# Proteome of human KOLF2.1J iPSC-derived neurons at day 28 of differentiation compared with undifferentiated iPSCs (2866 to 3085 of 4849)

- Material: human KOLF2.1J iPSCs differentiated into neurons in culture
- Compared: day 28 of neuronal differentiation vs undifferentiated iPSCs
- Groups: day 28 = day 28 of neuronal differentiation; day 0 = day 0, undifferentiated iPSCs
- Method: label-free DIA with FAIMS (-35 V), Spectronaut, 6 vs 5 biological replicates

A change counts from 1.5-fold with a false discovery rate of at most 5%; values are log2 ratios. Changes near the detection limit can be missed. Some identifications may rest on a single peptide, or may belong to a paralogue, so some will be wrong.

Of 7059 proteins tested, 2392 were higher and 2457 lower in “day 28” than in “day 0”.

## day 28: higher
WD repeat-containing protein 26 (WDR26): +1.6, 6/6 agree, q=3e-10; Bis(monoacylglycero)phosphate synthase CLN5 (CLN5): +1.6, 6/6 agree, q=0.0009; Ankyrin repeat and MYND domain-containing protein 2 (ANKMY2): +1.6, 6/6 agree, q=4e-08; Quinone oxidoreductase-like protein 1 (CRYZL1): +1.6, 6/6 agree, q=0.0007; CD151 antigen (CD151): +1.6, 6/6 agree, q=5e-07; S-formylglutathione hydrolase (ESD): +1.6, 6/6 agree, q=1e-05; Oxysterol-binding protein-related protein 8 (OSBPL8): +1.6, 6/6 agree, q=2e-09; F-box only protein 2 (FBXO2): +1.6, 6/6 agree, q=8e-06; Lariat debranching enzyme (DBR1): +1.6, 6/6 agree, q=9e-07; Transcription elongation factor A protein-like 5 (TCEAL5/TCEAL6/TCEAL3): +1.6, 5/5 agree, q=0.004; Oxysterol-binding protein-related protein 7 (OSBPL7): +1.6, 6/6 agree, q=0.0001; Mitochondrial import receptor subunit TOM70 (TOMM70): +1.6, 6/6 agree, q=2e-11; MORC family CW-type zinc finger protein 4 (MORC4): +1.6, 6/6 agree, q=0.006; AMSH-like protease (STAMBPL1): +1.6, 6/6 agree, q=0.0004; ADP-ribosylation factor-like protein 3 (ARL3): +1.6, 6/6 agree, q=4e-07; Ubiquitin domain-containing protein 2 (UBTD2): +1.6, 4/4 agree, q=0.02; Acyl-coenzyme A diphosphatase NUDT19 (NUDT19): +1.6, 6/6 agree, q=0.03; Zinc finger FYVE domain-containing protein 1 (ZFYVE1): +1.6, 6/6 agree, q=2e-10; Outer mitochondrial transmembrane helix translocase (ATAD1): +1.6, 6/6 agree, q=3e-11; Docking protein 1 (DOK1): +1.6, 5/5 agree, q=0.02; GTP:AMP phosphotransferase AK3, mitochondrial (AK3): +1.6, 6/6 agree, q=3e-08; Adenylate cyclase type 5 (ADCY5): +1.5, 5/5 agree, q=0.04; Glutamine amidotransferase-like class 1 domain-containing protein 1 (GATD1): +1.5, 6/6 agree, q=3e-06; Protein FAM177A1 (FAM177A1): +1.5, 6/6 agree, q=0.0001; NADH dehydrogenase [ubiquinone] flavoprotein 3, mitochondrial (NDUFV3): +1.5, 5/5 agree, q=8e-05; Twinfilin-1 (TWF1): +1.5, 6/6 agree, q=3e-11; Peroxiredoxin-2 (PRDX2): +1.5, 6/6 agree, q=9e-10.
Vacuolar protein sorting-associated protein 35 (VPS35): +1.5, 6/6 agree, q=1e-10; Persulfide dioxygenase ETHE1, mitochondrial (ETHE1): +1.5, 6/6 agree, q=3e-10; Septin-11 (SEPTIN11): +1.5, 6/6 agree, q=1e-08; NAD kinase 2, mitochondrial (NADK2): +1.5, 6/6 agree, q=2e-08; Actin-related protein 2/3 complex subunit 1A (A0A1W2PNV4): +1.5, 6/6 agree, q=3e-09; Dihydropteridine reductase (QDPR): +1.5, 6/6 agree, q=1e-10; Ligand-dependent corepressor (LCOR): +1.5, 6/6 agree, q=0.001; Attractin (ATRN): +1.5, 6/6 agree, q=3e-08; MAP7 domain-containing protein 1 (MAP7D1): +1.5, 6/6 agree, q=2e-08; Serine--tRNA ligase, cytoplasmic (SARS1): +1.5, 6/6 agree, q=8e-09; Rho GTPase-activating protein 23 (ARHGAP23): +1.5, 6/6 agree, q=2e-06; C-Jun-amino-terminal kinase-interacting protein 1 (MAPK8IP1): +1.5, 6/6 agree, q=0.0003; Dystrophin (DMD): +1.5, 6/6 agree, q=0.002; Transforming acidic coiled-coil containing protein 2 (TACC2): +1.5, 6/6 agree, q=2e-08; GTPase NRas (NRAS): +1.5, 6/6 agree, q=6e-09; Nuclease EXOG, mitochondrial (EXOG): +1.5, 6/6 agree, q=5e-05; E3 ubiquitin-protein ligase MARCHF5 (MARCHF5): +1.5, 6/6 agree, q=5e-08; Destrin (DSTN): +1.5, 6/6 agree, q=1e-07; Drebrin-like protein (DBNL): +1.5, 6/6 agree, q=4e-11; Transmembrane protein 11, mitochondrial (TMEM11): +1.5, 6/6 agree, q=2e-07; Protein phosphatase 1A (PPM1A): +1.5, 6/6 agree, q=1e-10; Splicing regulator ARVCF (ARVCF): +1.5, 6/6 agree, q=1e-08; Glucocorticoid-induced transcript 1 protein (GLCCI1): +1.5, 6/6 agree, q=7e-08; Glutathione S-transferase 3, mitochondrial (MGST3): +1.5, 6/6 agree, q=0.0002; EH domain-containing protein 1 (EHD1): +1.5, 6/6 agree, q=4e-09; Vesicle-associated membrane protein-associated protein A (VAPA): +1.5, 6/6 agree, q=5e-10; CDGSH iron-sulfur domain-containing protein 1 (CISD1): +1.5, 6/6 agree, q=3e-07.
START domain-containing protein 10 (STARD10): +1.5, 2/2 agree, q=0.04; Neurabin-1 (PPP1R9A): +1.5, 6/6 agree, q=3e-06; T-complex protein 11-like protein 1 (TCP11L1): +1.5, 6/6 agree, q=8e-05; U7 snRNA-associated Sm-like protein LSm11 (LSM11): +1.5, 5/5 agree, q=2e-05; Death-associated protein kinase 1 (DAPK1): +1.5, 6/6 agree, q=1e-09; Store-operated calcium entry-associated regulatory factor (SARAF): +1.5, 6/6 agree, q=7e-06; Ethanolamine-phosphate cytidylyltransferase (PCYT2): +1.5, 6/6 agree, q=1e-08; Palmitoyltransferase ZDHHC5 (ZDHHC5): +1.5, 6/6 agree, q=9e-10; Cytoplasmic dynein 1 light intermediate chain 2 (DYNC1LI2): +1.5, 6/6 agree, q=1e-09; Multiple epidermal growth factor-like domains protein 8 (MEGF8): +1.5, 6/6 agree, q=2e-06; Serine/threonine-protein kinase PAK 2 (PAK2): +1.5, 6/6 agree, q=5e-10; Excitatory amino acid transporter 1 (SLC1A3): +1.5, 6/6 agree, q=4e-05; Myomegalin (PDE4DIP): +1.5, 6/6 agree, q=1e-07; GRIP1-associated protein 1 (GRIPAP1): +1.5, 6/6 agree, q=4e-10; BAR/IMD domain-containing adapter protein 2 (BAIAP2): +1.5, 6/6 agree, q=1e-09; Tubulin alpha-4A chain (TUBA4A): +1.5, 6/6 agree, q=0.003; Rabankyrin-5 (ANKFY1): +1.5, 6/6 agree, q=2e-10; Phospholipase B-like 1 (PLBD1): +1.5, 6/6 agree, q=3e-08; Vesicle-trafficking protein SEC22b (SEC22B): +1.5, 6/6 agree, q=2e-09; Ras-related protein Rab-10 (RAB10): +1.5, 6/6 agree, q=2e-05; Tubulin polyglutamylase complex subunit 1 (TPGS1): +1.5, 6/6 agree, q=0.0001; N-lysine methyltransferase SMYD2 (SMYD2): +1.5, 6/6 agree, q=2e-05; Cotranscriptional regulator ARB2A (ARB2A): +1.5, 6/6 agree, q=0.0002; Polypeptide N-acetylgalactosaminyltransferase 11 (GALNT11): +1.5, 4/4 agree, q=0.001; Neurobeachin (NBEA): +1.5, 6/6 agree, q=5e-09; 1-phosphatidylinositol 4,5-bisphosphate phosphodiesterase delta-1 (PLCD1): +1.5, 6/6 agree, q=1e-09; Octanoyl-[acyl-carrier-protein]:protein N-octanoyltransferase LIPT2, mitochondrial (LIPT2): +1.5, 6/6 agree, q=0.0002.
NADH-ubiquinone oxidoreductase chain 5 (MT-ND5): +1.5, 6/6 agree, q=0.001; UPF0696 protein C11orf68 (C11orf68): +1.5, 6/6 agree, q=2e-05; Importin-13 (IPO13): +1.5, 6/6 agree, q=1e-06; WD repeat domain phosphoinositide-interacting protein 4 (WDR45): +1.5, 6/6 agree, q=4e-07; Transmembrane protein 245 (TMEM245): +1.5, 6/6 agree, q=1e-07; RNA-binding protein 4B (RBM4B): +1.5, 6/6 agree, q=1e-07; Pyridoxine-5'-phosphate oxidase (PNPO): +1.5, 6/6 agree, q=9e-08; Septin-7 (SEPTIN7): +1.5, 6/6 agree, q=3e-10; Zinc finger protein 552 (ZNF552): +1.5, 2/2 agree, q=0.0006; Actin-related protein 10 (ACTR10): +1.5, 6/6 agree, q=8e-07; Centrosomal protein of 170 kDa protein B (CEP170B): +1.5, 6/6 agree, q=5e-07; Ketosamine-3-kinase (FN3KRP): +1.5, 6/6 agree, q=4e-07; Protein N-lysine methyltransferase METTL21D (VCPKMT): +1.5, 6/6 agree, q=1e-06; Sentrin-specific protease 7 (SENP7): +1.5, 6/6 agree, q=0.002; RNA-binding protein Raly (RALY): +1.5, 6/6 agree, q=2e-09; Vezatin (VEZT): +1.5, 6/6 agree, q=6e-07; Septin-10 (SEPTIN10): +1.5, 6/6 agree, q=0.0003; Calmegin (CLGN): +1.5, 6/6 agree, q=0.01; Son of sevenless homolog 2 (SOS2): +1.5, 4/4 agree, q=0.005; DENN domain-containing protein 4B (DENND4B): +1.5, 6/6 agree, q=1e-06; Medium-chain specific acyl-CoA dehydrogenase, mitochondrial (ACADM): +1.5, 6/6 agree, q=7e-11; E3 ubiquitin-protein ligase SH3RF1 (SH3RF1): +1.5, 6/6 agree, q=3e-05; 5'-AMP-activated protein kinase subunit beta-1 (PRKAB1): +1.5, 6/6 agree, q=5e-05; Ubiquitin carboxyl-terminal hydrolase MINDY-3 (MINDY3): +1.5, 6/6 agree, q=2e-08; Bridge-like lipid transfer protein family member 3A (BLTP3A): +1.5, 6/6 agree, q=0.0002; Ubiquitin-like modifier-activating enzyme 1 (UBA1): +1.5, 6/6 agree, q=5e-11; ERO1-like protein alpha (ERO1A): +1.5, 6/6 agree, q=1e-08.
Tyrosine-protein phosphatase non-receptor type 2 (PTPN2): +1.5, 5/5 agree, q=0.0002; COMM domain-containing protein 2 (COMMD2): +1.5, 2/2 agree, q=0.01.

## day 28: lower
Cysteine-rich motor neuron 1 protein (CRIM1): -1.3, 6/6 agree, q=6e-07; Serine/threonine-protein phosphatase 6 regulatory subunit 3 (PPP6R3): -1.3, 6/6 agree, q=3e-09; KRR1 small subunit processome component homolog (KRR1): -1.3, 5/5 agree, q=0.002; Armadillo repeat-containing X-linked protein 5 (ARMCX5): -1.3, 3/3 agree, q=0.004; MAU2 chromatid cohesion factor homolog (MAU2): -1.3, 5/5 agree, q=0.0001; Serine/threonine-protein phosphatase 1 regulatory subunit 10 (PPP1R10): -1.3, 6/6 agree, q=3e-08; cAMP and cAMP-inhibited cGMP 3',5'-cyclic phosphodiesterase 10A (PDE10A): -1.3, 6/6 agree, q=3e-05; Protein cholesin (CHLSN): -1.3, 6/6 agree, q=3e-07; BSD domain-containing protein 1 (BSDC1): -1.3, 3/3 agree, q=0.007; Methionine aminopeptidase 2 (METAP2): -1.3, 6/6 agree, q=8e-05; S-adenosylhomocysteine hydrolase-like protein 1 (AHCYL1): -1.3, 6/6 agree, q=0.0005; DNA-directed RNA polymerases I, II, and III subunit RPABC1 (POLR2E): -1.3, 6/6 agree, q=0.002; Phosphatidylinositol transfer protein beta isoform (PITPNB): -1.3, 6/6 agree, q=9e-06; Peroxisomal biogenesis factor 3 (PEX3): -1.3, 6/6 agree, q=3e-05; Coatomer subunit zeta-1 (COPZ1): -1.3, 5/5 agree, q=8e-05; Large ribosomal subunit protein mL63 (MRPL57): -1.3, 6/6 agree, q=2e-05; Ran-binding protein 3 (RANBP3): -1.3, 6/6 agree, q=1e-09; Citron Rho-interacting kinase (CIT): -1.3, 4/4 agree, q=0.001; Threonylcarbamoyl-AMP synthase (YRDC): -1.3, 5/6 agree, q=0.005; SWI/SNF-related matrix-associated actin-dependent regulator of chromatin subfamily D member 1 (SMARCD1): -1.3, 6/6 agree, q=2e-07; Serine palmitoyltransferase 1 (SPTLC1): -1.3, 6/6 agree, q=0.0003.
SR-related and CTD-associated factor 8 (SCAF8): -1.3, 6/6 agree, q=3e-07; E3 SUMO-protein ligase ZNF451 (ZNF451): -1.3, 2/2 agree, q=0.002; ORM1-like protein 3 (ORMDL3): -1.3, 6/6 agree, q=2e-07; Melanoma-associated antigen D2 (MAGED2): -1.3, 6/6 agree, q=2e-09; Protein CMSS1 (CMSS1): -1.3, 5/5 agree, q=1e-05; RNA-binding protein 6 (RBM6): -1.3, 6/6 agree, q=9e-08; Spliceosome-associated protein CWC15 homolog (CWC15): -1.3, 6/6 agree, q=0.003; Annexin A6 (ANXA6): -1.3, 6/6 agree, q=3e-05; Nucleolar protein 16 (NOP16): -1.3, 6/6 agree, q=0.0008; 7SK snRNA methylphosphate capping enzyme (MEPCE): -1.3, 6/6 agree, q=0.003; Protein MIX23 (MIX23): -1.3, 5/5 agree, q=5e-05; Sister chromatid cohesion protein PDS5 homolog A (PDS5A): -1.3, 6/6 agree, q=1e-07; TBC1 domain family member 4 (TBC1D4): -1.3, 6/6 agree, q=7e-09; Coiled-coil domain-containing protein 12 (CCDC12): -1.3, 3/3 agree, q=0.002; BBSome complex member BBS4 (BBS4): -1.3, 4/4 agree, q=4e-05; Signal recognition particle subunit SRP54 (SRP54): -1.3, 6/6 agree, q=4e-06; DNA mismatch repair protein Msh3 (MSH3): -1.3, 6/6 agree, q=3e-07; Large ribosomal subunit protein eL33 (RPL35A): -1.3, 4/4 agree, q=0.03; Structural maintenance of chromosomes flexible hinge domain-containing protein 1 (SMCHD1): -1.3, 6/6 agree, q=6e-07; Zinc finger CCCH domain-containing protein 7A (ZC3H7A): -1.3, 6/6 agree, q=4e-05; Four and a half LIM domains protein 3 (FHL3): -1.3, 4/4 agree, q=6e-05.
General transcription and DNA repair factor IIH helicase/translocase subunit XPB (ERCC3): -1.3, 6/6 agree, q=3e-05; Mitochondrial basic amino acids transporter (SLC25A29): -1.3, 4/4 agree, q=0.001; Eukaryotic translation initiation factor 3 subunit L (EIF3L): -1.3, 6/6 agree, q=3e-09; Polymerase delta-interacting protein 3 (POLDIP3): -1.3, 6/6 agree, q=3e-10; Nonsense-mediated mRNA decay factor SMG5 (SMG5): -1.3, 5/5 agree, q=0.03; DENN domain-containing protein 11 (DENND11): -1.3, 4/4 agree, q=0.0001; LIM and senescent cell antigen-like-containing domain protein 1 (LIMS1): -1.3, 6/6 agree, q=5e-07; ATP-dependent zinc metalloprotease YME1L1 (YME1L1): -1.3, 6/6 agree, q=1e-09; WW domain-binding protein 11 (WBP11): -1.3, 6/6 agree, q=1e-06; PHD finger-like domain-containing protein 5A (PHF5A): -1.3, 6/6 agree, q=1e-08; Beta-catenin-like protein 1 (CTNNBL1): -1.3, 6/6 agree, q=6e-06; Integrator complex subunit 14 (INTS14): -1.3, 6/6 agree, q=2e-05; Acidic leucine-rich nuclear phosphoprotein 32 family member A (ANP32A): -1.3, 6/6 agree, q=0.0009; Nuclear prelamin A recognition factor (NARF): -1.3, 2/2 agree, q=0.01; TENT4B: -1.3, 5/5 agree, q=0.0005; Zinc finger CCHC-type containing 14 (ZCCHC14): -1.3, 3/3 agree, q=0.001; Nuclear receptor subfamily 6 group A member 1 (NR6A1): -1.3, 6/6 agree, q=0.0002; UBX domain-containing protein 7 (UBXN7): -1.3, 6/6 agree, q=0.0003; Polyadenylate-binding protein 1 (PABPC1): -1.3, 6/6 agree, q=4e-10; Erlin-1 (ERLIN1): -1.3, 6/6 agree, q=7e-07; KAT8 regulatory NSL complex subunit 2 (KANSL2): -1.3, 5/5 agree, q=0.002.
Splicing factor 3B subunit 3 (SF3B3): -1.3, 6/6 agree, q=5e-09; Glutamine--fructose-6-phosphate aminotransferase [isomerizing] 1 (GFPT1): -1.3, 6/6 agree, q=8e-09; Small ribosomal subunit protein eS7 (RPS7): -1.3, 6/6 agree, q=0.004; Transferrin receptor protein 1 (TFRC): -1.3, 6/6 agree, q=2e-09; Survival of motor neuron-related-splicing factor 30 (SMNDC1): -1.3, 6/6 agree, q=6e-09; Protein Shroom2 (SHROOM2): -1.3, 5/5 agree, q=0.002; Centrosomal protein of 192 kDa (CEP192): -1.3, 3/3 agree, q=0.02; Poly [ADP-ribose] polymerase 2 (PARP2): -1.3, 6/6 agree, q=0.0002; ATPase family gene 2 protein homolog B (AFG2B): -1.3, 6/6 agree, q=6e-07; Ubiquitin-like protein 5 (UBL5): -1.3, 5/5 agree, q=0.02; E3 ubiquitin-protein ligase RNF114 (RNF114): -1.3, 6/6 agree, q=6e-09; Small ribosomal subunit protein uS17 (RPS11): -1.3, 6/6 agree, q=3e-08; Lysine-specific demethylase 3A (KDM3A): -1.3, 6/6 agree, q=0.003; E3 ubiquitin-protein ligase UHRF2 (UHRF2): -1.3, 6/6 agree, q=8e-06; Glycoprotein endo-alpha-1,2-mannosidase (MANEA): -1.3, 5/5 agree, q=0.0002; Splicing factor 1 (SF1): -1.3, 6/6 agree, q=2e-06; von Willebrand factor A domain-containing protein 8 (VWA8): -1.3, 6/6 agree, q=4e-06; Nucleolar transcription factor 1 (UBTF): -1.3, 6/6 agree, q=6e-10; tRNA-specific adenosine deaminase 2 (ADAT2): -1.3, 3/3 agree, q=0.0001; Bromodomain-containing protein 2 (BRD2): -1.3, 6/6 agree, q=0.0003; Exportin-5 (XPO5): -1.3, 6/6 agree, q=4e-10.
DnaJ homolog subfamily C member 8 (DNAJC8): -1.3, 6/6 agree, q=0.002; U4/U6 small nuclear ribonucleoprotein Prp4 (PRPF4): -1.2, 6/6 agree, q=9e-11; EEF1A lysine methyltransferase 2 (EEF1AKMT2): -1.2, 4/4 agree, q=8e-05; MFS-type transporter SLC18B1 (SLC18B1): -1.2, 6/6 agree, q=3e-05; Death-inducer obliterator 1 (DIDO1): -1.2, 6/6 agree, q=1e-06; Proline-, glutamic acid- and leucine-rich protein 1 (PELP1): -1.2, 6/6 agree, q=4e-07; PEST proteolytic signal-containing nuclear protein (PCNP): -1.2, 6/6 agree, q=2e-09; Large ribosomal subunit protein uL3 (RPL3): -1.2, 6/6 agree, q=9e-06; Mismatch repair endonuclease PMS2 (PMS2): -1.2, 6/6 agree, q=1e-05; Cyclin-dependent kinase 13 (CDK13): -1.2, 6/6 agree, q=0.0003; Zinc finger-containing ubiquitin peptidase 1 (ZUP1): -1.2, 4/4 agree, q=0.0007; Zinc finger MYM-type protein 3 (ZMYM3): -1.2, 6/6 agree, q=3e-05; Protein lin-9 homolog (LIN9): -1.2, 4/4 agree, q=5e-06; Protein virilizer homolog (VIRMA): -1.2, 6/6 agree, q=2e-08; Focal adhesion kinase 1 (PTK2): -1.2, 6/6 agree, q=4e-07; Nucleolar MIF4G domain-containing protein 1 (NOM1): -1.2, 5/5 agree, q=5e-06; Eukaryotic peptide chain release factor subunit 1 (ETF1): -1.2, 6/6 agree, q=1e-08; SWI/SNF-related matrix-associated actin-dependent regulator of chromatin subfamily A member 1 (SMARCA1): -1.2, 6/6 agree, q=2e-07; Galectin-3-binding protein (LGALS3BP): -1.2, 6/6 agree, q=0.0001; Lysophospholipase-like protein 1 (LYPLAL1): -1.2, 5/5 agree, q=0.002; Nucleoporin SEH1 (SEH1L): -1.2, 6/6 agree, q=8e-05.
Nuclear pore complex protein Nup85 (NUP85): -1.2, 6/6 agree, q=2e-06; E3 ubiquitin-protein ligase TRIM71 (TRIM71): -1.2, 6/6 agree, q=1e-09; Origin recognition complex subunit 4 (ORC4): -1.2, 6/6 agree, q=7e-08; La-related protein 4B (LARP4B): -1.2, 6/6 agree, q=4e-09; Ribonuclease P protein subunit p40 (RPP40): -1.2, 6/6 agree, q=5e-08.